Title: Metabolites identified in Synechococcus elongatus PCC 7942 cell extracts by native metabolomics with E. coli CutA

Methanol extracts of exponentially growing wild-type Synechococcus elongatus PCC 7942, a model freshwater cyanobacterium, were separated by liquid chromatography and analysed by mass spectrometry. Purified Escherichia coli CutA protein was infused after the column so that small molecules binding it could be detected as protein–ligand complexes. CutA is a small trimeric protein associated with tolerance of divalent metal ions, and cyanobacteria carry a homologue. Compounds were named by matching fragment spectra to reference libraries.

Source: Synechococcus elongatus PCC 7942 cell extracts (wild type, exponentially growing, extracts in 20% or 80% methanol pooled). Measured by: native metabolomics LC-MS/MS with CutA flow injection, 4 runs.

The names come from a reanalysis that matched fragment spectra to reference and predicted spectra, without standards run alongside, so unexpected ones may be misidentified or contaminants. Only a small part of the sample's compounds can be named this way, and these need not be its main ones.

  gamma-Glutamylalanine; found in 4 of 4 runs
  gamma-Glutamylmethionine; found in 4 of 4 runs
  Glu-Tyr; found in 4 of 4 runs
  Lumichrome; found in 4 of 4 runs
  Methionine; found in 4 of 4 runs
  N-Acetylglutamic acid; found in 3 of 4 runs
  6-Propionylpteridine-2,4(1H,3H)-dione; found in 2 of 4 runs
  Biopterin; found in 2 of 4 runs
  Dihydroactinidiolide; found in 2 of 4 runs
  Glutamic acid; found in 2 of 4 runs
  Loliolide; found in 2 of 4 runs

Loliolide and dihydroactinidiolide are breakdown products of carotenoids, which cyanobacteria make in abundance for photosynthesis. Gamma-glutamyl dipeptides, glutamic acid and N-acetylglutamic acid point to glutamate metabolism, and biopterin reflects pterin synthesis. The four runs are technical replicates of one pooled extract, not independent cultures. Only library-matched compounds appear, so most of the metabolome is not represented.